Title: PGD 6-phosphogluconate dehydrogenase, decarboxylating, Equus caballus

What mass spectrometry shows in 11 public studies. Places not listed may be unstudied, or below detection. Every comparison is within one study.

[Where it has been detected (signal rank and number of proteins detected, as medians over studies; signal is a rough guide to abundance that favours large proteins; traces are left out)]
• yolk sac fluid — no. 47 of 660 (1 study)
• myofibroblasts — no. 120 of 3200 (1 study)
• endometrium — no. 140 of 2000 (1 study)
• common digital extensor tendon — no. 280 of 3800 (1 study)
• superficial digital flexor tendon — no. 310 of 4600 (1 study)
• uterine fluid — no. 87 of 360 (1 study)
• deep digital flexor tendon — no. 300 of 3900 (1 study)
• right atrium — no. 330 of 3900 (2 studies, 320 to 350)
• left atrium — no. 320 of 3100 (3 studies, 290 to 520)
• left ventricle — no. 470 of 3600 (2 studies, 370 to 570)
• right ventricle — no. 530 of 4600 (1 study)
• seminal plasma — no. 210 of 550 (1 study)
• articular cartilage — no. 550 of 3000 (1 study)
• synovial fluid — no. 290 of 670 (1 study)
• dental pulp — no. 350 of 880 (1 study)

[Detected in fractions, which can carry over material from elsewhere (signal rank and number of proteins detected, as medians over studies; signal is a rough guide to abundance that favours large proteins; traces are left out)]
• myofibroblasts, culture medium — no. 140 of 610 (1 study)